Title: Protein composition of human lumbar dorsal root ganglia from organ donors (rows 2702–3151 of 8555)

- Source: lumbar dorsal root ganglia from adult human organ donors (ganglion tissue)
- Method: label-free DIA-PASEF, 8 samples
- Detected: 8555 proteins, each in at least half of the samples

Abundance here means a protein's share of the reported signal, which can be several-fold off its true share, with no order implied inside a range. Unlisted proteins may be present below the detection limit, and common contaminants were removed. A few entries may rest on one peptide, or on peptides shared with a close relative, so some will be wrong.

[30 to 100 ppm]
Alanine--tRNA ligase, mitochondrial (AARS2) [Q5JTZ9]; L-aminoadipate-semialdehyde dehydrogenase-phosphopantetheinyl transferase (AASDHPPT) [Q9NRN7]; ATP-binding cassette sub-family F member 2 (ABCF2) [Q9UG63]; Abl interactor 2 (ABI2) [Q9NYB9]; ABI gene family member 3 (ABI3) [Q9P2A4]; Isobutyryl-CoA dehydrogenase, mitochondrial (ACAD8) [Q9UKU7]; Angiotensin-converting enzyme (ACE) [P12821]; Malonate--CoA ligase ACSF3, mitochondrial (ACSF3) [Q4G176]; Acetyl-coenzyme A synthetase, cytoplasmic (ACSS2) [Q9NR19]; Arf-GAP domain and FG repeat-containing protein 1 (AGFG1) [P52594]; Protein argonaute-1 (AGO1) [Q9UL18]; Alkyldihydroxyacetonephosphate synthase, peroxisomal (AGPS) [O00116]; AKAP2; Mitochondrial 10-formyltetrahydrofolate dehydrogenase (ALDH1L2) [Q3SY69]; Polyunsaturated fatty acid 5-lipoxygenase (ALOX5) [P09917]; Angiogenin (ANG) [P03950]; Angiopoietin-related protein 2 (ANGPTL2) [Q9UKU9]; Angiopoietin-related protein 7 (ANGPTL7) [O43827]; Ankyrin-3 (ANK3) [Q12955]; Anoctamin-6 (ANO6) [Q4KMQ2]; AP-3 complex subunit beta-2 (AP3B2) [Q13367].
Apolipoprotein C-III (APOC3) [P02656]; Amyloid-beta precursor protein (APP) [P05067]; DCC-interacting protein 13-beta (APPL2) [Q8NEU8]; Brefeldin A-inhibited guanine nucleotide-exchange protein 2 (ARFGEF2) [Q9Y6D5]; Rho GTPase-activating protein 4 (ARHGAP4) [P98171]; Rho guanine nucleotide exchange factor 1 (ARHGEF1) [Q92888]; Rho guanine nucleotide exchange factor 17 (ARHGEF17) [Q96PE2]; Rho guanine nucleotide exchange factor 7 (ARHGEF7) [Q14155]; Armadillo repeat-containing protein 10 (ARMC10) [Q8N2F6]; Armadillo repeat-containing X-linked protein 3 (ARMCX3) [Q9UH62]; Beta-arrestin-1 (ARRB1) [P49407]; Beta-arrestin-2 (ARRB2) [P32121]; Calcium-transporting ATPase type 2C member 1 (ATP2C1) [P98194]; ATP synthase F(1) complex subunit epsilon, mitochondrial (ATP5F1E) [P56381]; ATP synthase F(0) complex subunit k, mitochondrial (ATP5MK) [Q96IX5]; V-type proton ATPase 16 kDa proteolipid subunit c (ATP6V0C) [P27449]; V-type proton ATPase subunit D (ATP6V1D) [Q9Y5K8]; V-type proton ATPase subunit H (ATP6V1H) [Q9UI12]; BRISC and BRCA1-A complex member 1 (BABAM1) [Q9NWV8]; Tyrosine-protein kinase BAZ1B (BAZ1B) [Q9UIG0]; Branched-chain-amino-acid aminotransferase, cytosolic (BCAT1) [P54687].
Branched-chain-amino-acid aminotransferase, mitochondrial (BCAT2) [O15382]; Bone morphogenetic protein 7 (BMP7) [P18075]; Bisphosphoglycerate mutase (BPGM) [P07738]; Bromodomain-containing protein 1 (BRD1) [O95696]; Uncharacterized protein C1orf198 (C1orf198) [Q9H425]; Multifunctional protein CAD (CAD) [P27708]; Calcium/calmodulin-dependent protein kinase type 1 (CAMK1) [Q14012]; Calcium/calmodulin-dependent protein kinase kinase 2 (CAMKK2) [Q96RR4]; Caskin-1 (CASKIN1) [Q8WXD9]; 3-oxoacyl-[acyl-carrier-protein] reductase (CBR4) [Q8N4T8]; Chromobox protein homolog 5 (CBX5) [P45973]; Coiled-coil and C2 domain-containing protein 1A (CC2D1A) [Q6P1N0]; Coiled-coil and C2 domain-containing protein 1B (CC2D1B) [Q5T0F9]; Cell division cycle and apoptosis regulator protein 1 (CCAR1) [Q8IX12]; Coiled-coil domain-containing protein 124 (CCDC124) [Q96CT7]; Coiled-coil domain-containing protein 93 (CCDC93) [Q567U6]; Copper chaperone for superoxide dismutase (CCS) [O14618]; Platelet glycoprotein 4 (CD36) [P16671]; Serine/threonine-protein kinase MRCK beta (CDC42BPB) [Q9Y5S2]; Cadherin-24 (CDH24) [Q86UP0]; Protein CDV3 homolog (CDV3) [Q9UKY7].
Centrosomal protein of 85 kDa (CEP85) [Q6P2H3]; Complement factor D (CFD) [P00746]; Charged multivesicular body protein 3 (CHMP3) [Q9Y3E7]; Charged multivesicular body protein 6 (CHMP6) [Q96FZ7]; Chloride intracellular channel protein 2 (CLIC2) [O15247]; CAP-Gly domain-containing linker protein 1 (CLIP1) [P30622]; Mitochondrial disaggregase (CLPB) [Q9H078]; Putative lipid scramblase CLPTM1 (CLPTM1) [O96005]; Clustered mitochondria protein homolog (CLUH) [O75153]; CCHC-type zinc finger nucleic acid binding protein (CNBP) [P62633]; Calponin-1 (CNN1) [P51911]; Bifunctional coenzyme A synthase (COASY) [Q13057]; Collagen alpha-1(XI) chain (COL11A1) [P12107]; Coenzyme Q-binding protein COQ10 homolog B, mitochondrial (COQ10B) [Q9H8M1]; Carboxypeptidase N catalytic chain (CPN1) [P15169]; Carnitine O-palmitoyltransferase 2, mitochondrial (CPT2) [P23786]; Protein disulfide isomerase CRELD1 (CRELD1) [Q96HD1]; Casein kinase I isoform alpha (CSNK1A1) [P48729]; Catenin alpha-3 (CTNNA3) [Q9UI47]; Alpha-catulin (CTNNAL1) [Q9UBT7]; CTP synthase 1 (CTPS1) [P17812].
CTP synthase 2 (CTPS2) [Q9NRF8]; Cullin-1 (CUL1) [Q13616]; Cytochrome b-245 light chain (CYBA) [P13498]; Cytochrome P450 2U1 (CYP2U1) [Q7Z449]; Probable ATP-dependent RNA helicase DDX23 (DDX23) [Q9BUQ8]; ATP-dependent RNA helicase DDX42 (DDX42) [Q86XP3]; Probable ATP-dependent RNA helicase DDX46 (DDX46) [Q7L014]; Neutrophil defensin 1 (DEFA1) [P59665]; Derlin-2 (DERL2) [Q9GZP9]; Pre-mRNA-splicing factor ATP-dependent RNA helicase DHX16 (DHX16) [O60231]; ATP-dependent RNA helicase DHX30 (DHX30) [Q7L2E3]; Disco-interacting protein 2 homolog A (DIP2A) [Q14689]; H/ACA ribonucleoprotein complex subunit DKC1 (DKC1) [O60832]; Disks large homolog 1 (DLG1) [Q12959]; DnaJ homolog subfamily B member 6 (DNAJB6) [O75190]; DnaJ homolog subfamily C member 10 (DNAJC10) [Q8IXB1]; DnaJ homolog subfamily C member 7 (DNAJC7) [Q99615]; Dedicator of cytokinesis protein 11 (DOCK11) [Q5JSL3]; Dedicator of cytokinesis protein 6 (DOCK6) [Q96HP0]; Dedicator of cytokinesis protein 7 (DOCK7) [Q96N67]; Dedicator of cytokinesis protein 9 (DOCK9) [Q9BZ29].
Dihydropyrimidinase-related protein 4 (DPYSL4) [O14531]; D-aminoacyl-tRNA deacylase 1 (DTD1) [Q8TEA8]; Dual specificity protein phosphatase 15 (DUSP15) [Q9H1R2]; Dual specificity protein phosphatase 23 (DUSP23) [Q9BVJ7]; Enoyl-CoA hydratase domain-containing protein 2, mitochondrial (ECHDC2) [Q86YB7]; Enoyl-CoA delta isomerase 2 (ECI2) [O75521]; Enhancer of mRNA-decapping protein 4 (EDC4) [Q6P2E9]; Selenocysteine-specific elongation factor (EEFSEC) [P57772]; EH domain-binding protein 1 (EHBP1) [Q8NDI1]; Eukaryotic translation initiation factor 4 gamma 3 (EIF4G3) [O43432]; ER membrane protein complex subunit 6 (EMC6) [Q9BV81]; Endoplasmic reticulum membrane protein complex subunit 7 (EMC7) [Q9NPA0]; Echinoderm microtubule-associated protein-like 3 (EML3) [Q32P44]; Bifunctional epoxide hydrolase 2 (EPHX2) [P34913]; EPM2A-interacting protein 1 (EPM2AIP1) [Q7L775]; Epidermal growth factor receptor substrate 15-like 1 (EPS15L1) [Q9UBC2]; ELKS/Rab6-interacting/CAST family member 1 (ERC1) [Q8IUD2]; Endoplasmic reticulum-Golgi intermediate compartment protein 3 (ERGIC3) [Q9Y282]; Enhancer of rudimentary homolog (ERH) [P84090]; ERI1 exoribonuclease 3 (ERI3) [O43414]; Exocyst complex component 1 (EXOC1) [Q9NV70].
Exocyst complex component 2 (EXOC2) [Q96KP1]; Exocyst complex component 6B (EXOC6B) [Q9Y2D4]; Exocyst complex component 7 (EXOC7) [Q9UPT5]; Exosome complex component RRP41 (EXOSC4) [Q9NPD3]; FAS-associated factor 1 (FAF1) [Q9UNN5]; Protein FAM162A (FAM162A) [Q96A26]; FERM, ARHGEF and pleckstrin domain-containing protein 1 (FARP1) [Q9Y4F1]; Fibrillin-2 (FBN2) [P35556]; Fructose-1,6-bisphosphatase 1 (FBP1) [P09467]; IgG receptor FcRn large subunit p51 (FCGRT) [P55899]; FYVE, RhoGEF and PH domain-containing protein 5 (FGD5) [Q6ZNL6]; Fibroblast growth factor-binding protein 3 (FGFBP3) [Q8TAT2]; Pre-mRNA 3'-end-processing factor FIP1 (FIP1L1) [Q6UN15]; FK506-binding protein 15 (FKBP15) [Q5T1M5]; Protein flightless-1 homolog (FLII) [Q13045]; Filamin-C (FLNC) [Q14315]; Formin-binding protein 1 (FNBP1) [Q96RU3]; Gamma-aminobutyric acid receptor-associated protein-like 1 (GABARAPL1) [Q9H0R8]; Galactose-1-phosphate uridylyltransferase (GALT) [P07902]; Glutamate--cysteine ligase catalytic subunit (GCLC) [P48506]; Stalled ribosome sensor GCN1 (GCN1) [Q92616].
Elongation factor G, mitochondrial (GFM1) [Q96RP9]; Geranylgeranyl pyrophosphate synthase (GGPS1) [O95749]; GTPase IMAP family member 1 (GIMAP1) [Q8WWP7]; Glycerol kinase (GK) [P32189]; Alpha-galactosidase A (GLA) [P06280]; Cytokine-like nuclear factor N-PAC (GLYR1) [Q49A26]; Mannose-1-phosphate guanylyltransferase regulatory subunit alpha (GMPPA) [Q96IJ6]; Glucosamine-6-phosphate deaminase 2 (GNPDA2) [Q8TDQ7]; Protein GOLM2 (GOLM2) [Q6P4E1]; Glypican-4 (GPC4) [O75487]; Gasdermin-D (GSDMD) [P57764]; Glycogen synthase kinase-3 alpha (GSK3A) [P49840]; Glycogen [starch] synthase, muscle (GYS1) [P13807]; Tyrosine-protein kinase HCK (HCK) [P08631]; Haloacid dehalogenase-like hydrolase domain-containing protein 3 (HDHD3) [Q9BSH5]; Hexokinase-2 (HK2) [P52789]; HLA class I histocompatibility antigen, alpha chain E (HLA-E) [P13747]; HCLS1-binding protein 3 (HS1BP3) [Q53T59]; Heat shock protein beta-8 (HSPB8) [Q9UJY1]; Voltage-gated hydrogen channel 1 (HVCN1) [Q96D96]; Hydrocephalus-inducing protein homolog (HYDIN) [Q4G0P3].
Iron-sulfur cluster assembly factor IBA57, mitochondrial (IBA57) [Q5T440]; Interferon-induced protein with tetratricopeptide repeats 5 (IFIT5) [Q13325]; Insulin-like growth factor-binding protein complex acid labile subunit (IGFALS) [P35858]; Immunoglobulin heavy variable 2-70D (IGHV2-70D) [A0A0C4DH43]; Immunoglobulin heavy variable 3-15 (IGHV3-15) [A0A0B4J1V0]; Probable non-functional immunoglobulin heavy variable 3-38 (IGHV3-38) [A0A0C4DH36]; Immunoglobulin heavy variable 3-64D (IGHV3-64D) [A0A0J9YX35]; Immunoglobulin heavy variable 6-1 (IGHV6-1) [A0A0B4J1U7]; Immunoglobulin lambda variable 1-40 (IGLV1-40) [P01703]; Immunoglobulin lambda variable 2-14 (IGLV2-14) [P01704]; 2-hydroxyacyl-CoA lyase 2 (ILVBL) [A1L0T0]; Importin-9 (IPO9) [Q96P70]; Immunity-related GTPase family Q protein (IRGQ) [Q8WZA9]; Isochorismatase domain-containing protein 2 (ISOC2) [Q96AB3]; Inositol 1,4,5-trisphosphate-gated calcium channel ITPR1 (ITPR1) [Q14643]; Protein ITPRID2 (ITPRID2) [P28290]; Intersectin-1 (ITSN1) [Q15811]; Protein IWS1 homolog (IWS1) [Q96ST2]; Tyrosine-protein kinase JAK1 (JAK1) [P23458]; Kinesin-like protein KIF3A (KIF3A) [Q9Y496]; Importin subunit alpha-7 (KPNA6) [O60684].
Delta(14)-sterol reductase LBR (LBR) [Q14739]; Leucine carboxyl methyltransferase 1 (LCMT1) [Q9UIC8]; Galectin-related protein (LGALSL) [Q3ZCW2]; Lysosomal acid lipase/cholesteryl ester hydrolase (LIPA) [P38571]; Lysophospholipid acyltransferase 5 (LPCAT3) [Q6P1A2]; U6 snRNA-associated Sm-like protein LSm6 (LSM6) [P62312]; Protein LZIC (LZIC) [Q8WZA0]; Leucine zipper transcription factor-like protein 1 (LZTFL1) [Q9NQ48]; Cation-dependent mannose-6-phosphate receptor (M6PR) [P20645]; Melanoma-associated antigen D2 (MAGED2) [Q9UNF1]; Lysosomal alpha-mannosidase (MAN2B1) [O00754]; Alpha-mannosidase 2C1 (MAN2C1) [Q9NTJ4]; Dual specificity mitogen-activated protein kinase kinase 4 (MAP2K4) [P45985]; MAP7 domain-containing protein 2 (MAP7D2) [Q96T17]; Mitogen-activated protein kinase 10 (MAPK10) [P53779]; Mitogen-activated protein kinase 8 (MAPK8) [P45983]; Serine/threonine-protein kinase MARK1 (MARK1) [Q9P0L2]; Mitochondrial antiviral-signaling protein (MAVS) [Q7Z434]; NADP-dependent malic enzyme, mitochondrial (ME3) [Q16798]; Enoyl-[acyl-carrier-protein] reductase, mitochondrial (MECR) [Q9BV79]; Mesoderm-specific transcript homolog protein (MEST) [Q5EB52].
Methionine aminopeptidase 2 (METAP2) [P50579]; Lactadherin (MFGE8) [Q08431]; [F-actin]-monooxygenase MICAL1 (MICAL1) [Q8TDZ2]; Ubiquitin carboxyl-terminal hydrolase MINDY-1 (MINDY1) [Q8N5J2]; MMS19 nucleotide excision repair protein homolog (MMS19) [Q96T76]; C-type mannose receptor 2 (MRC2) [Q9UBG0]; rRNA methyltransferase 3, mitochondrial (MRM3) [Q9HC36]; Large ribosomal subunit protein uL13m (MRPL13) [Q9BYD1]; Large ribosomal subunit protein uL24m (MRPL24) [Q96A35]; Large ribosomal subunit protein bL9m (MRPL9) [Q9BYD2]; Small ribosomal subunit protein bS21m (MRPS21) [P82921]; Small ribosomal subunit protein mS23 (MRPS23) [Q9Y3D9]; Small ribosomal subunit protein mS27 (MRPS27) [Q92552]; Small ribosomal subunit protein bS1m (MRPS28) [Q9Y2Q9]; Small ribosomal subunit protein mS31 (MRPS31) [Q92665]; RNA-binding protein Musashi homolog 2 (MSI2) [Q96DH6]; Mitochondrial peptide methionine sulfoxide reductase (MSRA) [Q9UJ68]; Monofunctional C1-tetrahydrofolate synthase, mitochondrial (MTHFD1L) [Q6UB35]; Mevalonate kinase (MVK) [Q03426]; Unconventional myosin-VI (MYO6) [Q9UM54]; N-alpha-acetyltransferase 10 (NAA10) [P41227].
N-alpha-acetyltransferase 50 (NAA50) [Q9GZZ1]; NAD kinase 2, mitochondrial (NADK2) [Q4G0N4]; Nicotinate phosphoribosyltransferase (NAPRT) [Q6XQN6]; Cytoplasmic protein NCK2 (NCK2) [O43639]; Nck-associated protein 1-like (NCKAP1L) [P55160]; Nuclear receptor coactivator 5 (NCOA5) [Q9HCD5]; Neuronal calcium sensor 1 (NCS1) [P62166]; NADH dehydrogenase [ubiquinone] 1 alpha subcomplex subunit 2 (NDUFA2) [O43678]; NADH dehydrogenase [ubiquinone] 1 alpha subcomplex subunit 6 (NDUFA6) [P56556]; NADH dehydrogenase [ubiquinone] 1 alpha subcomplex assembly factor 2 (NDUFAF2) [Q8N183]; NADH dehydrogenase [ubiquinone] iron-sulfur protein 4, mitochondrial (NDUFS4) [O43181]; NADH dehydrogenase [ubiquinone] flavoprotein 3, mitochondrial (NDUFV3) [P56181]; Nectin-2 (NECTIN2) [Q92692]; Serine/threonine-protein kinase Nek7 (NEK7) [Q8TDX7]; Serine/threonine-protein kinase Nek9 (NEK9) [Q8TD19]; Neurofascin (NFASC) [O94856]; Neuroligin-2 (NLGN2) [Q8NFZ4]; Glycylpeptide N-tetradecanoyltransferase 1 (NMT1) [P30419]; NPC intracellular cholesterol transporter 1 (NPC1) [O15118]; Neuroplastin (NPTN) [Q9Y639]; NAD(P)H dehydrogenase [quinone] 1 (NQO1) [P15559].
COUP transcription factor 1 (NR2F1) [P10589]; Neuronal cell adhesion molecule (NRCAM) [Q92823]; Nardilysin (NRDC) [O43847]; RNA cytosine C(5)-methyltransferase NSUN2 (NSUN2) [Q08J23]; Cytosolic purine 5'-nucleotidase (NT5C2) [P49902]; 5'-nucleotidase domain-containing protein 1 (NT5DC1) [Q5TFE4]; NudC domain-containing protein 3 (NUDCD3) [Q8IVD9]; Diphosphoinositol polyphosphate phosphohydrolase 2 (NUDT4) [Q9NZJ9]; Protein numb homolog (NUMB) [P49757]; Numb-like protein (NUMBL) [Q9Y6R0]; Nuclear pore complex protein Nup133 (NUP133) [Q8WUM0]; Nuclear pore complex protein Nup98-Nup96 (NUP98) [P52948]; 2-oxoglutarate dehydrogenase-like, mitochondrial (OGDHL) [Q9ULD0]; ORM1-like protein 3 (ORMDL3) [Q8N138]; Oxysterol-binding protein-related protein 5 (OSBPL5) [Q9H0X9]; tRNA N6-adenosine threonylcarbamoyltransferase (OSGEP) [Q9NPF4]; OTU domain-containing protein 7B (OTUD7B) [Q6GQQ9]; Protein kinase C and casein kinase substrate in neurons protein 1 (PACSIN1) [Q9BY11]; Phosphoprotein associated with glycosphingolipid-enriched microdomains 1 (PAG1) [Q9NWQ8]; Palmdelphin (PALMD) [Q9NP74]; 4'-phosphopantetheine phosphatase (PANK4) [Q9NVE7].
Poly(rC)-binding protein 3 (PCBP3) [P57721]; PEST proteolytic signal-containing nuclear protein (PCNP) [Q8WW12]; Prenylcysteine oxidase 1-like (PCYOX1L) [Q8NBM8]; Choline-phosphate cytidylyltransferase B (PCYT1B) [Q9Y5K3]; 2',5'-phosphodiesterase 12 (PDE12) [Q6L8Q7]; Platelet-derived growth factor receptor alpha (PDGFRA) [P16234]; Pyruvate dehydrogenase protein X component, mitochondrial (PDHX) [O00330]; [Pyruvate dehydrogenase (acetyl-transferring)] kinase isozyme 2, mitochondrial (PDK2) [Q15119]; Pyruvate dehydrogenase phosphatase regulatory subunit, mitochondrial (PDPR) [Q8NCN5]; Sister chromatid cohesion protein PDS5 homolog A (PDS5A) [Q29RF7]; Sister chromatid cohesion protein PDS5 homolog B (PDS5B) [Q9NTI5]; Platelet endothelial cell adhesion molecule (PECAM1) [P16284]; PEX5-related protein (PEX5L) [Q8IYB4]; Prefoldin subunit 2 (PFDN2) [Q9UHV9]; Serine/threonine-protein phosphatase PGAM5, mitochondrial (PGAM5) [Q96HS1]; Geranylgeranyl transferase type-1 subunit beta (PGGT1B) [P53609]; Glycerol-3-phosphate phosphatase (PGP) [A6NDG6]; PHD finger-like domain-containing protein 5A (PHF5A) [Q7RTV0]; Phytanoyl-CoA dioxygenase domain-containing protein 1 (PHYHD1) [Q5SRE7]; Phytanoyl-CoA hydroxylase-interacting protein-like (PHYHIPL) [Q96FC7]; GPI-anchor transamidase component PIGT (PIGT) [Q969N2].
Phosphatidylinositol 3-kinase regulatory subunit alpha (PIK3R1) [P27986]; Pleckstrin homology domain-containing family A member 4 (PLEKHA4) [Q9H4M7]; Plasminogen receptor (KT) (PLGRKT) [Q9HBL7]; Multifunctional procollagen lysine hydroxylase and glycosyltransferase LH3 (PLOD3) [O60568]; Plexin-C1 (PLXNC1) [O60486]; Mitochondrial-processing peptidase subunit alpha (PMPCA) [Q10713]; Protein O-glucosyltransferase 3 (POGLUT3) [Q7Z4H8]; Liprin-beta-1 (PPFIBP1) [Q86W92]; Peptidyl-prolyl cis-trans isomerase D (PPID) [Q08752]; Peptidyl-prolyl cis-trans isomerase E (PPIE) [Q9UNP9]; Peptidyl-prolyl cis-trans isomerase H (PPIH) [O43447]; Protein phosphatase 1B (PPM1B) [O75688]; Protein phosphatase inhibitor 2 (PPP1R2) [P41236]; Protein regulator of cytokinesis 1 (PRC1) [O43663]; Proline dehydrogenase 1, mitochondrial (PRODH) [O43272]; Prostamide/prostaglandin F synthase (PRXL2B) [Q8TBF2]; Proteasome subunit beta type-10 (PSMB10) [P40306]; Phosphoserine phosphatase (PSPH) [P78330]; Phosphatidylserine synthase 2 (PTDSS2) [Q9BVG9]; Tyrosine-protein phosphatase non-receptor type 6 (PTPN6) [P29350]; Receptor-type tyrosine-protein phosphatase epsilon (PTPRE) [P23469].
Receptor-type tyrosine-protein phosphatase gamma (PTPRG) [P23470]; Pseudouridine-5'-phosphatase (PUDP) [Q08623]; Purine-rich element-binding protein gamma (PURG) [Q9UJV8]; Periodic tryptophan protein 1 homolog (PWP1) [Q13610]; Rab11 family-interacting protein 5 (RAB11FIP5) [Q9BXF6]; Ras-related protein Rab-3A (RAB3A) [P20336]; Ras-related protein Rab-3D (RAB3D) [O95716]; Rab3 GTPase-activating protein catalytic subunit (RAB3GAP1) [Q15042]; Rab3 GTPase-activating protein non-catalytic subunit (RAB3GAP2) [Q9H2M9]; Rab GTPase-activating protein 1 (RABGAP1) [Q9Y3P9]; Geranylgeranyl transferase type-2 subunit alpha (RABGGTA) [Q92696]; Double-strand-break repair protein rad21 homolog (RAD21) [O60216]; DNA repair protein RAD50 (RAD50) [Q92878]; E3 SUMO-protein ligase RanBP2 (RANBP2) [P49792]; Ran-binding protein 3 (RANBP3) [Q9H6Z4]; Ras GTPase-activating protein 1 (RASA1) [P20936]; Histone-binding protein RBBP7 (RBBP7) [Q16576]; RNA-binding protein 25 (RBM25) [P49756]; RNA-binding motif, single-stranded-interacting protein 1 (RBMS1) [P29558]; RNA binding motif protein, X-linked-like-1 (RBMXL1) [Q96E39]; Regulator of chromosome condensation (RCC1) [P18754].
Receptor expression-enhancing protein 2 (REEP2) [Q9BRK0]; Transcription factor p65 (RELA) [Q04206]; Reticulophagy regulator 3 (RETREG3) [Q86VR2]; All-trans-retinol 13,14-reductase (RETSAT) [Q6NUM9]; Regulator of cell cycle RGCC (RGCC) [Q9H4X1]; Chaperone Ric-8A (RIC8A) [Q9NPQ8]; E3 ubiquitin-protein ligase RNF213 (RNF213) [Q63HN8]; Replication protein A 14 kDa subunit (RPA3) [P35244]; Ribulose-phosphate 3-epimerase (RPE) [Q96AT9]; Large ribosomal subunit protein eL32 (RPL32) [P62910]; RNA 3'-terminal phosphate cyclase (RTCA) [O00442]; RNA transcription, translation and transport factor protein (RTRAF) [Q9Y224]; RUN and FYVE domain-containing protein 2 (RUFY2) [Q8WXA3]; NAD(+) hydrolase SARM1 (SARM1) [Q6SZW1]; Somatomedin-B and thrombospondin type-1 domain-containing protein (SBSPON) [Q8IVN8]; Protein SCO1 homolog, mitochondrial (SCO1) [O75880]; Retinoid-inducible serine carboxypeptidase (SCPEP1) [Q9HB40]; Secernin-2 (SCRN2) [Q96FV2]; Epimerase family protein SDR39U1 (SDR39U1) [Q9NRG7]; Protein transport protein Sec16A (SEC16A) [O15027]; SEC23-interacting protein (SEC23IP) [Q9Y6Y8].
Protein transport protein Sec24B (SEC24B) [O95487]; Translocation protein SEC62 (SEC62) [Q99442]; Nucleoporin SEH1 (SEH1L) [Q96EE3]; Selenoprotein F (SELENOF) [O60613]; Selenide, water dikinase 1 (SEPHS1) [P49903]; Septin-6 (SEPTIN6) [Q14141]; Serine incorporator 1 (SERINC1) [Q9NRX5]; Serine incorporator 5 (SERINC5) [Q86VE9]; Plasma serine protease inhibitor (SERPINA5) [P05154]; Sphingosine-1-phosphate lyase 1 (SGPL1) [O95470]; Small G protein signaling modulator 3 (SGSM3) [Q96HU1]; Endophilin-A1 (SH3GL2) [Q99962]; SH3 and PX domain-containing protein 2A (SH3PXD2A) [Q5TCZ1]; Protein shisa-4 (SHISA4) [Q96DD7]; Zinc transporter 7 (SLC30A7) [Q8NEW0]; Solute carrier family 41 member 1 (SLC41A1) [Q8IVJ1]; Band 3 anion transport protein (SLC4A1) [P02730]; Mothers against decapentaplegic homolog 2 (SMAD2) [Q15796]; Stromal membrane-associated protein 2 (SMAP2) [Q8WU79]; SWI/SNF complex subunit SMARCC2 (SMARCC2) [Q8TAQ2]; WD40 repeat-containing protein SMU1 (SMU1) [Q2TAY7].
Synaptosomal-associated protein 23 (SNAP23) [O00161]; Synaptosomal-associated protein 29 (SNAP29) [O95721]; Clathrin coat assembly protein AP180 (SNAP91) [O60641]; Beta-synuclein (SNCB) [Q16143]; U1 small nuclear ribonucleoprotein A (SNRPA) [P09012]; Protein SON (SON) [P18583]; Sortilin-related receptor (SORL1) [Q92673]; Spartin (SPART) [Q8N0X7]; Spondin-1 (SPON1) [Q9HCB6]; Sepiapterin reductase (SPR) [P35270]; SPRY domain-containing protein 4 (SPRYD4) [Q8WW59]; SRSF protein kinase 1 (SRPK1) [Q96SB4]; Signal transducer and activator of transcription 5A (STAT5A) [P42229]; Signal transducer and activator of transcription 6 (STAT6) [P42226]; Metalloreductase STEAP3 (STEAP3) [Q658P3]; Striatin (STRN) [O43815]; Small ubiquitin-related modifier 1 (SUMO1) [P63165]; Synaptophysin (SYP) [P08247]; Transport and Golgi organization protein 2 homolog (TANGO2) [Q6ICL3]; Serine/threonine-protein kinase TAO1 (TAOK1) [Q7L7X3]; tRNA (guanosine(18)-2'-O)-methyltransferase TARBP1 (TARBP1) [Q13395].
TBC1 domain family member 9B (TBC1D9B) [Q66K14]; Thromboxane-A synthase (TBXAS1) [P24557]; Trichohyalin (TCHH) [Q07283]; Testis-expressed protein 264 (TEX264) [Q9Y6I9]; Thymocyte nuclear protein 1 (THYN1) [Q9P016]; Nucleolysin TIAR (TIAL1) [Q01085]; Metalloproteinase inhibitor 1 (TIMP1) [P01033]; Metalloproteinase inhibitor 3 (TIMP3) [P35625]; Transmembrane protein 106B (TMEM106B) [Q9NUM4]; Transmembrane protein 11, mitochondrial (TMEM11) [P17152]; Transmembrane protein 160 (TMEM160) [Q9NX00]; Transmembrane protein 230 (TMEM230) [Q96A57]; Transmembrane protein 87A (TMEM87A) [Q8NBN3]; Thioredoxin-related transmembrane protein 2 (TMX2) [Q9Y320]; Transportin-3 (TNPO3) [Q9Y5L0]; DNA topoisomerase 2-alpha (TOP2A) [P11388]; DNA topoisomerase 2-beta (TOP2B) [Q02880]; Tumor protein p53-inducible protein 11 (TP53I11) [O14683]; Tumor protein p63-regulated gene 1-like protein (TPRG1L) [Q5T0D9]; Protein-tyrosine sulfotransferase 1 (TPST1) [O60507]; Trafficking protein particle complex subunit 6B (TRAPPC6B) [Q86SZ2].
E3 ubiquitin-protein ligase TRIM36 (TRIM36) [Q9NQ86]; TRIO and F-actin-binding protein (TRIOBP) [Q9H2D6]; CCA tRNA nucleotidyltransferase 1, mitochondrial (TRNT1) [Q96Q11]; Tetraspanin-11 (TSPAN11) [A1L157]; Tetraspanin-14 (TSPAN14) [Q8NG11]; Tetratricopeptide repeat protein 28 (TTC28) [Q96AY4]; Ubiquitin-associated protein 2-like (UBAP2L) [Q14157]; Ubiquitin-conjugating enzyme E2 Q1 (UBE2Q1) [Q7Z7E8]; Ubiquitin conjugation factor E4 A (UBE4A) [Q14139]; Ubiquinol-cytochrome c reductase complex assembly factor 1 (UQCC1) [Q9NVA1]; Uroporphyrinogen decarboxylase (UROD) [P06132]; Vesicle-associated membrane protein 7 (VAMP7) [P51809]; Vasodilator-stimulated phosphoprotein (VASP) [P50552]; Vacuole membrane protein 1 (VMP1) [Q96GC9]; Intermembrane lipid transfer protein VPS13C (VPS13C) [Q709C8]; Vacuolar protein sorting-associated protein 16 homolog (VPS16) [Q9H269]; Vacuolar protein-sorting-associated protein 25 (VPS25) [Q9BRG1]; Vacuolar protein sorting-associated protein 26C (VPS26C) [O14972]; Vacuolar protein sorting-associated protein 28 homolog (VPS28) [Q9UK41]; Vacuolar protein sorting-associated protein 33A (VPS33A) [Q96AX1]; V-set and immunoglobulin domain-containing protein 4 (VSIG4) [Q9Y279].
WAS protein family homolog 2 (WASH2P) [Q6VEQ5]; WD repeat-containing protein 44 (WDR44) [Q5JSH3]; WD repeat-containing protein 5 (WDR5) [P61964]; WD repeat-containing protein 82 (WDR82) [Q6UXN9]; Protein wntless homolog (WLS) [Q5T9L3]; Transcriptional coactivator YAP1 (YAP1) [P46937]; YLP motif-containing protein 1 (YLPM1) [P49750]; Zinc finger SWIM domain-containing protein 8 (ZSWIM8) [A7E2V4]; Centromere/kinetochore protein zw10 homolog (ZW10) [O43264].